## Sus scrofa BCL2L13 – BCL2 like 13 [A0A5G2QQ79]

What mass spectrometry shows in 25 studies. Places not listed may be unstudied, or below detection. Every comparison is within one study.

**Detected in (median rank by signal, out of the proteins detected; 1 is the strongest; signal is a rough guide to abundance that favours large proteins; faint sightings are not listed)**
left ventricle | #540 of 5000 (1 study)
right ventricle | #560 of 5000 (1 study)
left atrium | #620 of 5200 (1 study)
right atrium | #650 of 5200 (1 study)
kidney | #830 of 3300 (1 study)
IPEC-J2 cells | #660 of 2000 (1 study)
heart left ventricle | #890 of 3500 (1 study)
heart | #830 of 2400 (1 study)
IPEC-J2 cells (Sus scrofa with Salmonella enterica) | #790 of 2100 (1 study)
breast | #840 of 2200 (1 study)
pancreatic ductal organoids | #1700 of 8300 (1 study)
skeletal muscle | #520 of 780 (1 study)
peripheral blood mononuclear cells | #990 of 2800 (1 study)
liver | #1400 of 5600 (1 study)
endometrium | #1400 of 5100 (1 study)
heart | #700 of 1400 (1 study)
pancreas | #1600 of 6500 (2 studies, 790 to 2400)
cerebral cortex | #1400 of 4600 (1 study)
fermented sausage (Sus scrofa with Lactococcus lactis) | #940 of 1900 (1 study)
glomerulus | #820 of 1400 (1 study)
anterior pituitary cells | #1900 of 6400 (1 study)
skeletal muscle | #1400 of 3000 (1 study)
caudate nucleus | #2000 of 5100 (1 study)
granulosa cells | #1800 of 3700 (2 studies, 1700 to 2000)
longissimus dorsi muscle | #2200 of 5100 (1 study)
distal colon | #1800 of 3200 (1 study)
stomach fundus | #1600 of 2400 (1 study)
lung | #2200 of 4600 (1 study)
cecum | #2000 of 3500 (1 study)
lung | #2800 of 6100 (1 study)
duodenum | #2400 of 3500 (1 study)

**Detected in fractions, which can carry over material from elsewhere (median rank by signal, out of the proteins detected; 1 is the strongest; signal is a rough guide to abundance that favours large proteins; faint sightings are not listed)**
breast, decellularized extracellular matrix | #290 of 1300 (1 study)

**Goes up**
longissimus dorsi muscle of large-body Lijiang pigs | 6 months vs 0 months old, large-body Lijiang pigs | 2.1x (n=3)
longissimus dorsi muscle of small-body Lijiang pigs | 6 months vs 0 months old, small-body Lijiang pigs | 1.5x (n=3)